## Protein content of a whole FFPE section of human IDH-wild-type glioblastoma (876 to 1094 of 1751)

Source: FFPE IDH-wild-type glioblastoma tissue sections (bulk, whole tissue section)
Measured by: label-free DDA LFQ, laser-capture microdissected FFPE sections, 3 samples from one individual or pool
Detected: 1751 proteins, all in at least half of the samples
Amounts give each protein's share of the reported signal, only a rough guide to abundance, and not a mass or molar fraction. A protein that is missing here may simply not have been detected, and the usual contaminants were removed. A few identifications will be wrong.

| symbol | name | share (ppm) | found in |
| --- | --- | --- | --- |
| SLC25A12 | Electrogenic aspartate/glutamate antiporter SLC25A12, mitochondrial | 53 | 3/3 |
| SCCPDH | Saccharopine dehydrogenase-like oxidoreductase | 53 | 3/3 |
| CFL2 | Cofilin-2 | 53 | 3/3 |
| CRYZ | Quinone oxidoreductase | 53 | 3/3 |
| GPC1 | Glypican-1 | 53 | 3/3 |
| SH3BGRL3 | SH3 domain-binding glutamic acid-rich-like protein 3 | 53 | 3/3 |
| SEC14L2 | SEC14-like protein 2 | 53 | 3/3 |
| RPS26/RPS26P11 | Small ribosomal subunit protein eS26 | 52 | 3/3 |
| TMX1 | Thioredoxin-related transmembrane protein 1 | 52 | 3/3 |
| TMED9 | Transmembrane emp24 domain-containing protein 9 | 52 | 3/3 |
| POR | NADPH--cytochrome P450 reductase | 51 | 3/3 |
| PADI2 | Protein-arginine deiminase type-2 | 51 | 3/3 |
| PSMA3 | Proteasome subunit alpha type-3 | 51 | 3/3 |
| IGHV3-20/IGHV3-43D/IGHV3-43/… | Immunoglobulin heavy variable 3-20 | 51 | 3/3 |
| SAMHD1 | Deoxynucleoside triphosphate triphosphohydrolase SAMHD1 | 51 | 3/3 |
| AKR7A2 | Aflatoxin B1 aldehyde reductase member 2 | 51 | 3/3 |
| PGM3 | Phosphoacetylglucosamine mutase | 51 | 3/3 |
| OXCT1 | Succinyl-CoA:3-ketoacid coenzyme A transferase 1, mitochondrial | 51 | 3/3 |
| HADH | Hydroxyacyl-coenzyme A dehydrogenase, mitochondrial | 51 | 3/3 |
| PTPN11 | Tyrosine-protein phosphatase non-receptor type 11 | 51 | 3/3 |
| PSMD1 | 26S proteasome non-ATPase regulatory subunit 1 | 51 | 3/3 |
| FLOT1 | Flotillin-1 | 51 | 3/3 |
| RBM14 | RNA-binding protein 14 | 50 | 3/3 |
| DLAT | Dihydrolipoyllysine-residue acetyltransferase component of pyruvate dehydrogenase complex, mitochondrial | 50 | 3/3 |
| TWF1 | Twinfilin-1 | 50 | 3/3 |
| OLA1 | Obg-like ATPase 1 | 50 | 3/3 |
| DDX19A/DDX19B | ATP-dependent RNA helicase DDX19A | 50 | 3/3 |
| PALLD | Palladin | 50 | 3/3 |
| AP2S1 | AP-2 complex subunit sigma | 50 | 3/3 |
| PRKAR1A | cAMP-dependent protein kinase type I-alpha regulatory subunit | 50 | 3/3 |
| PGM2L1 | Glucose 1,6-bisphosphate synthase | 50 | 3/3 |
| DDT/DDTL | D-dopachrome decarboxylase | 50 | 3/3 |
| RFTN1 | Raftlin | 50 | 3/3 |
| DHRS7 | Dehydrogenase/reductase SDR family member 7 | 49 | 3/3 |
| HLA-DRA | HLA class II histocompatibility antigen, DR alpha chain | 49 | 3/3 |
| VWA1 | von Willebrand factor A domain-containing protein 1 | 49 | 3/3 |
| LRPPRC | Leucine-rich PPR motif-containing protein, mitochondrial | 49 | 3/3 |
| TOP2B | DNA topoisomerase 2-beta | 49 | 3/3 |
| THY1 | Thy-1 membrane glycoprotein | 49 | 3/3 |
| HSD17B12 | Very-long-chain 3-oxoacyl-CoA reductase | 49 | 3/3 |
| SNRPB/SNRPN | Small nuclear ribonucleoprotein-associated proteins B and B' | 48 | 3/3 |
| COL4A1/COL4A5 | Collagen alpha-1(IV) chain | 48 | 3/3 |
| YKT6 | Synaptobrevin homolog YKT6 | 48 | 3/3 |
| KHDRBS1 | KH domain-containing, RNA-binding, signal transduction-associated protein 1 | 48 | 3/3 |
| CDC42EP4 | Cdc42 effector protein 4 | 48 | 3/3 |
| BBOX1 | Gamma-butyrobetaine dioxygenase | 48 | 3/3 |
| SEPTIN10 | Septin-10 | 48 | 3/3 |
| EIF2AK2 | Interferon-induced, double-stranded RNA-activated protein kinase | 48 | 3/3 |
| YARS1 | Tyrosine--tRNA ligase, cytoplasmic | 48 | 3/3 |
| GYS1 | Glycogen [starch] synthase, muscle | 48 | 3/3 |
| SLC27A3 | Long-chain fatty acid transport protein 3 | 48 | 2/3 |
| SERBP1 | SERPINE1 mRNA-binding protein 1 | 47 | 3/3 |
| WARS1 | Tryptophan--tRNA ligase, cytoplasmic | 47 | 3/3 |
| GALK1 | Galactokinase | 47 | 3/3 |
| CAPS | Calcyphosin | 47 | 3/3 |
| FUBP1 | Far upstream element-binding protein 1 | 47 | 3/3 |
| SH3PXD2B | SH3 and PX domain-containing protein 2B | 47 | 3/3 |
| DHX15 | ATP-dependent RNA helicase DHX15 | 47 | 3/3 |
| CTSB | Cathepsin B | 47 | 3/3 |
| RDH11 | Retinol dehydrogenase 11 | 47 | 3/3 |
| PUF60 | Poly(U)-binding-splicing factor PUF60 | 47 | 3/3 |
| PFDN6 | Prefoldin subunit 6 | 46 | 3/3 |
| RMDN3 | Regulator of microtubule dynamics protein 3 | 46 | 3/3 |
| MSI1 | RNA-binding protein Musashi homolog 1 | 46 | 3/3 |
| SRP68 | Signal recognition particle subunit SRP68 | 46 | 3/3 |
| PRELP | Prolargin | 46 | 3/3 |
| EIF3G | Eukaryotic translation initiation factor 3 subunit G | 45 | 3/3 |
| CYRIB | CYFIP-related Rac1 interactor B | 45 | 3/3 |
| PPP5C | Serine/threonine-protein phosphatase 5 | 45 | 3/3 |
| CAPZA1 | F-actin-capping protein subunit alpha-1 | 45 | 3/3 |
| FBL | rRNA 2'-O-methyltransferase fibrillarin | 45 | 3/3 |
| YBX1/YBX2/YBX3 | Y-box-binding protein 1 | 45 | 3/3 |
| CPSF6 | Cleavage and polyadenylation specificity factor subunit 6 | 45 | 3/3 |
| ARL3 | ADP-ribosylation factor-like protein 3 | 45 | 3/3 |
| PIR | Pirin | 45 | 3/3 |
| EHD4 | EH domain-containing protein 4 | 45 | 3/3 |
| DPP3 | Dipeptidyl peptidase 3 | 45 | 3/3 |
| SEZ6L | Seizure 6-like protein | 44 | 2/3 |
| DDAH2 | Putative hydrolase DDAH2 | 44 | 3/3 |
| RPL35 | Large ribosomal subunit protein uL29 | 44 | 3/3 |
| PSMD8 | 26S proteasome non-ATPase regulatory subunit 8 | 44 | 3/3 |
| CYC1 | Cytochrome c1, heme protein, mitochondrial | 44 | 3/3 |
| EEF1E1 | Eukaryotic translation elongation factor 1 epsilon-1 | 44 | 3/3 |
| FKBP9 | Peptidyl-prolyl cis-trans isomerase FKBP9 | 44 | 3/3 |
| FLOT2 | Flotillin-2 | 44 | 3/3 |
| VPS26B | Vacuolar protein sorting-associated protein 26B | 43 | 3/3 |
| APCS | Serum amyloid P-component | 43 | 3/3 |
| IGHG2 | Immunoglobulin heavy constant gamma 2 | 43 | 3/3 |
| RBM4/RBM4B | RNA-binding protein 4 | 43 | 3/3 |
| C4BPA | C4b-binding protein alpha chain | 43 | 3/3 |
| PNPO | Pyridoxine-5'-phosphate oxidase | 43 | 3/3 |
| FBLL1 | RNA 2'-O-methyltransferase FBLL1 | 43 | 3/3 |
| RRAGA/RRAGB | Ras-related GTP-binding protein A | 43 | 3/3 |
| DNM2 | Dynamin-2 | 43 | 3/3 |
| LUM | Lumican | 43 | 3/3 |
| PON2 | Serum paraoxonase/arylesterase 2 | 42 | 3/3 |
| S100A13 | Protein S100-A13 | 42 | 3/3 |
| RARS1 | Arginine--tRNA ligase, cytoplasmic | 42 | 3/3 |
| SNX5 | Sorting nexin-5 | 42 | 3/3 |
| CYB5B | Cytochrome b5 type B | 42 | 3/3 |
| RPL19 | Large ribosomal subunit protein eL19 | 42 | 3/3 |
| NDUFS3 | NADH dehydrogenase [ubiquinone] iron-sulfur protein 3, mitochondrial | 42 | 3/3 |
| RPL30 | Large ribosomal subunit protein eL30 | 42 | 3/3 |
| PSMB4 | Proteasome subunit beta type-4 | 42 | 3/3 |
| SLC4A4 | Electrogenic sodium bicarbonate cotransporter 1 | 42 | 3/3 |
| PGM2 | Phosphopentomutase | 42 | 3/3 |
| ARCN1 | Coatomer subunit delta | 42 | 3/3 |
| HNRNPUL1 | Heterogeneous nuclear ribonucleoprotein U-like protein 1 | 42 | 3/3 |
| LAMTOR1 | Ragulator complex protein LAMTOR1 | 42 | 3/3 |
| RAB6B | Ras-related protein Rab-6B | 42 | 3/3 |
| SPTA1 | Spectrin alpha chain, erythrocytic 1 | 42 | 3/3 |
| PRPF19 | Pre-mRNA-processing factor 19 | 41 | 3/3 |
| PLPBP | Pyridoxal phosphate homeostasis protein | 41 | 3/3 |
| COMT | Catechol O-methyltransferase | 41 | 3/3 |
| RIDA | 2-iminobutanoate/2-iminopropanoate deaminase | 41 | 3/3 |
| PABPN1 | Polyadenylate-binding protein 2 | 41 | 3/3 |
| EIF3C/EIF3CL | Eukaryotic translation initiation factor 3 subunit C | 41 | 3/3 |
| HNRNPF | Heterogeneous nuclear ribonucleoprotein F | 41 | 3/3 |
| GPM6A | Neuronal membrane glycoprotein M6-a | 40 | 3/3 |
| SEPTIN5 | Septin-5 | 40 | 3/3 |
| PRMT1 | Protein arginine N-methyltransferase 1 | 40 | 3/3 |
| RBP1 | Retinol-binding protein 1 | 40 | 3/3 |
| PSMD12 | 26S proteasome non-ATPase regulatory subunit 12 | 40 | 3/3 |
| NIPSNAP1 | Protein NipSnap homolog 1 | 40 | 3/3 |
| CHD4 | Chromodomain-helicase-DNA-binding protein 4 | 40 | 3/3 |
| ANXA7 | Annexin A7 | 40 | 3/3 |
| GC | Vitamin D-binding protein | 40 | 3/3 |
| IARS1 | Isoleucine--tRNA ligase, cytoplasmic | 39 | 3/3 |
| SLC25A13 | Electrogenic aspartate/glutamate antiporter SLC25A13, mitochondrial | 39 | 3/3 |
| USP14 | Ubiquitin carboxyl-terminal hydrolase 14 | 39 | 3/3 |
| SNRPE | Small nuclear ribonucleoprotein E | 39 | 3/3 |
| SDCBP | Syntenin-1 | 39 | 3/3 |
| SUCLG2 | Succinate--CoA ligase [GDP-forming] subunit beta, mitochondrial | 39 | 3/3 |
| EIF2S2 | Eukaryotic translation initiation factor 2 subunit 2 | 39 | 3/3 |
| ARL8A/ARL8B | ADP-ribosylation factor-like protein 8A | 39 | 3/3 |
| NUDT21 | Cleavage and polyadenylation specificity factor subunit 5 | 39 | 3/3 |
| MAPT | Microtubule-associated protein | 39 | 3/3 |
| CTNND1 | Catenin delta-1 | 39 | 3/3 |
| NNMT | Nicotinamide N-methyltransferase | 39 | 3/3 |
| SACS | Sacsin | 39 | 3/3 |
| CNTRL | Centriolin | 39 | 3/3 |
| SRSF10 | Serine/arginine-rich splicing factor 10 | 39 | 3/3 |
| RAB18 | Ras-related protein Rab-18 | 38 | 3/3 |
| EIF5 | Eukaryotic translation initiation factor 5 | 38 | 3/3 |
| IVD | Isovaleryl-CoA dehydrogenase, mitochondrial | 38 | 3/3 |
| FERMT3 | Fermitin family homolog 3 | 38 | 3/3 |
| GLOD4 | Glyoxalase domain-containing protein 4 | 38 | 3/3 |
| AP2M1 | AP-2 complex subunit mu | 38 | 3/3 |
| NUCB1 | Nucleobindin-1 | 38 | 3/3 |
| PC | Pyruvate carboxylase, mitochondrial | 38 | 3/3 |
| NOL3 | Nucleolar protein 3 | 38 | 3/3 |
| RPL35A | Large ribosomal subunit protein eL33 | 38 | 3/3 |
| LETM1 | Mitochondrial proton/calcium exchanger protein | 37 | 3/3 |
| UBE2M | NEDD8-conjugating enzyme Ubc12 | 37 | 3/3 |
| BCAT1 | Branched-chain-amino-acid aminotransferase, cytosolic | 37 | 3/3 |
| C9 | Complement component C9 | 37 | 3/3 |
| TTLL12 | Tubulin--tyrosine ligase-like protein 12 | 37 | 3/3 |
| RBM8A | RNA-binding protein 8A | 37 | 3/3 |
| EEA1 | Early endosome antigen 1 | 37 | 3/3 |
| SNRPA1 | U2 small nuclear ribonucleoprotein A' | 37 | 3/3 |
| HUWE1 | E3 ubiquitin-protein ligase HUWE1 | 37 | 3/3 |
| COX4I1 | Cytochrome c oxidase subunit 4 isoform 1, mitochondrial | 37 | 3/3 |
| CTNNA1 | Catenin alpha-1 | 37 | 3/3 |
| THYN1 | Thymocyte nuclear protein 1 | 37 | 3/3 |
| UQCRFS1/UQCRFS1P1 | Cytochrome b-c1 complex subunit Rieske, mitochondrial | 37 | 3/3 |
| PFKM | ATP-dependent 6-phosphofructokinase, muscle type | 37 | 3/3 |
| TARS1 | Threonine--tRNA ligase 1, cytoplasmic | 37 | 3/3 |
| MAT2B | Methionine adenosyltransferase 2 subunit beta | 36 | 3/3 |
| AP2A2 | AP-2 complex subunit alpha-2 | 36 | 3/3 |
| EPDR1 | Mammalian ependymin-related protein 1 | 36 | 3/3 |
| SCFD1 | Sec1 family domain-containing protein 1 | 36 | 3/3 |
| PTMA | Prothymosin alpha | 36 | 3/3 |
| EIF3F | Eukaryotic translation initiation factor 3 subunit F | 36 | 3/3 |
| RPS17 | Small ribosomal subunit protein eS17 | 36 | 3/3 |
| MYLK | Myosin light chain kinase, smooth muscle | 36 | 3/3 |
| ASS1 | Argininosuccinate synthase | 36 | 3/3 |
| DCTN1 | Dynactin subunit 1 | 36 | 3/3 |
| U2AF1/U2AF1L4 | Splicing factor U2AF 35 kDa subunit | 36 | 3/3 |
| IGKV3-11/IGKV3D-11 | Immunoglobulin kappa variable 3-11 | 36 | 3/3 |
| UTRN | Utrophin | 36 | 3/3 |
| LAMP2 | Lysosome-associated membrane glycoprotein 2 | 36 | 3/3 |
| GRB2 | Growth factor receptor-bound protein 2 | 36 | 3/3 |
| KTN1 | Kinectin | 36 | 3/3 |
| CRYL1 | Lambda-crystallin homolog | 36 | 3/3 |
| HLA-B | HLA class I histocompatibility antigen, B alpha chain | 36 | 3/3 |
| GSTT2B/GSTT2 | Glutathione S-transferase theta-2B | 36 | 3/3 |
| LCP1 | Plastin-2 | 36 | 3/3 |
| ANP32A | Acidic leucine-rich nuclear phosphoprotein 32 family member A | 35 | 2/3 |
| SAFB | Scaffold attachment factor B1 | 35 | 3/3 |
| AZGP1 | Zinc-alpha-2-glycoprotein | 35 | 3/3 |
| SLC1A2 | Excitatory amino acid transporter 2 | 35 | 3/3 |
| EIF1/EIF1B | Eukaryotic translation initiation factor 1 | 35 | 3/3 |
| ARHGDIB | Rho GDP-dissociation inhibitor 2 | 35 | 3/3 |
| NAXE | NAD(P)H-hydrate epimerase | 35 | 3/3 |
| PIN1 | Peptidyl-prolyl cis-trans isomerase NIMA-interacting 1 | 35 | 3/3 |
| ARFIP1 | Arfaptin-1 | 35 | 3/3 |
| SAE1 | SUMO-activating enzyme subunit 1 | 35 | 3/3 |
| SF1 | Splicing factor 1 | 35 | 3/3 |
| PNP | Purine nucleoside phosphorylase | 35 | 3/3 |
| ETF1 | Eukaryotic peptide chain release factor subunit 1 | 35 | 3/3 |
| OAT | Ornithine aminotransferase, mitochondrial | 35 | 3/3 |
| PREX1 | Phosphatidylinositol 3,4,5-trisphosphate-dependent Rac exchanger 1 protein | 35 | 3/3 |
| ADAR | Double-stranded RNA-specific adenosine deaminase | 35 | 3/3 |
| HSPH1 | Heat shock protein 105 kDa | 34 | 3/3 |
| PAK2 | Serine/threonine-protein kinase PAK 2 | 34 | 3/3 |
| DCTN2 | Dynactin subunit 2 | 34 | 3/3 |
| TRIO | Triple functional domain protein | 34 | 3/3 |
| ANK1 | Ankyrin-1 | 34 | 3/3 |
| RTN1 | Reticulon-1 | 34 | 3/3 |
| ACAD8 | Isobutyryl-CoA dehydrogenase, mitochondrial | 34 | 3/3 |
| ATP2B1 | Plasma membrane calcium-transporting ATPase 1 | 34 | 3/3 |
| S100A9 | Protein S100-A9 | 34 | 3/3 |
| ITGB1 | Integrin beta-1 | 34 | 3/3 |
| CD74 | HLA class II histocompatibility antigen gamma chain | 34 | 3/3 |
| UBAP2L | Ubiquitin-associated protein 2-like | 34 | 3/3 |
| LNPK | Endoplasmic reticulum junction formation protein lunapark | 34 | 3/3 |
| ATOX1 | Copper transport protein ATOX1 | 34 | 3/3 |
| GRIPAP1 | GRIP1-associated protein 1 | 34 | 3/3 |
| SUCLA2 | Succinate--CoA ligase [ADP-forming] subunit beta, mitochondrial | 34 | 3/3 |